Zinc finger protein 382 (ZNF382), Homo sapiens

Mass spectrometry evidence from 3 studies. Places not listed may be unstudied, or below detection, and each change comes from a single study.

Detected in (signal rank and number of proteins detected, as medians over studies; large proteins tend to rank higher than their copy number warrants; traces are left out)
* HUVEC — #4300 of 6500 (1 study)

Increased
* human MDA-MB-231 breast cancer cells; palbociclib (7 days) vs DMSO, in serum-containing medium: 2.5x (n=2)
* human MDA-MB-231 breast cancer cells; palbociclib (7 days) vs DMSO, serum-free medium for the last 24 h: 1.6x (n=3)
* human NCI-H1944 lung adenocarcinoma cells; IFN-γ (48 h) vs no IFN-γ, both with PTP4A1 siRNA: 1.3x (n=3)